Title: RTCB, RNA-splicing ligase RtcB homolog in Chlorocebus sabaeus

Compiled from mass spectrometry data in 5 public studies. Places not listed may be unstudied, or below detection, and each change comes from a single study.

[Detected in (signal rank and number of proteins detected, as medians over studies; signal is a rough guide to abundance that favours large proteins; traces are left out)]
Vero E6 cells — no. 210 of 5100 (2 studies, 96 to 320)
Vero E6 cells (Chlorocebus sabaeus with Severe acute respiratory syndrome coronavirus 2) — no. 280 of 4300 (4 studies, 92 to 700)
COS-7 cells — no. 700 of 7900 (1 study)